Sus scrofa MRPS26 (28S ribosomal protein S26, mitochondrial)

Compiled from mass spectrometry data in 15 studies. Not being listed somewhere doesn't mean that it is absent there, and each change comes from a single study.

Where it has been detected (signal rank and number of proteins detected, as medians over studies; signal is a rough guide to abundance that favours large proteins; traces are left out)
• anterior pituitary cells  no. 1100 of 6400 (1 study)
• heart left ventricle  no. 820 of 3500 (1 study)
• left ventricle  no. 1200 of 5000 (1 study)
• cecum  no. 1000 of 3500 (1 study)
• right ventricle  no. 1300 of 5000 (1 study)
• stomach fundus  no. 930 of 2400 (1 study)
• proximal colon  no. 1100 of 3500 (1 study)
• right atrium  no. 1400 of 5200 (1 study)
• left atrium  no. 1500 of 5200 (1 study)
• pancreatic ductal organoids  no. 1900 of 8300 (1 study)
• duodenum  no. 1300 of 3500 (1 study)
• ileum  no. 1300 of 3300 (1 study)
• liver  no. 1800 of 5600 (1 study)
• distal colon  no. 1400 of 3200 (1 study)
• jejunum  no. 1500 of 3500 (1 study)
• stomach pylorus  no. 1600 of 3000 (1 study)
• IPEC-J2 cells (Sus scrofa with Salmonella enterica)  no. 1300 of 2100 (1 study)
• granulosa cells  no. 2000 of 4300 (1 study)
• endometrium  no. 2500 of 5100 (1 study)
• longissimus dorsi muscle  no. 2700 of 5100 (1 study)
• pancreas  no. 3100 of 6500 (2 studies, 2200 to 4000)
• kidney  no. 2200 of 3300 (1 study)
• caudate nucleus  no. 3200 of 5100 (1 study)
• lung  no. 3800 of 6100 (1 study)

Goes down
• longissimus dorsi muscle of small-body Lijiang pigs | 6 months vs 0 months old, small-body Lijiang pigs | 1.6x (n=3)